== PA2705 VWA domain-containing protein in Pseudomonas aeruginosa ==

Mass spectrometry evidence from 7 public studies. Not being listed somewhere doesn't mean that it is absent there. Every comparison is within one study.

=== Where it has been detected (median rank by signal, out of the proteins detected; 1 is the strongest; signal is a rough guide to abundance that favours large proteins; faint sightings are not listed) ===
cultured cells (Pseudomonas aeruginosa with Pseudomonas phage WCHPA-P1) — rank 1300 of 3400 (1 study)
cultured cells — rank 1800 of 3500 (6 studies, 1300 to 2000)
cultured cells (Pseudomonas aeruginosa with Pseudomonas phage phiKZ) — rank 2000 of 3300 (1 study)

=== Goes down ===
oxaborole-resistant mutant 5 vs wild type, in Pseudomonas aeruginosa cultured in LB medium to early stationary phase: 1.7× (n=4)
oxaborole-resistant mutant 10 vs wild type, in Pseudomonas aeruginosa cultured in LB medium to early stationary phase: 1.8× (n=4)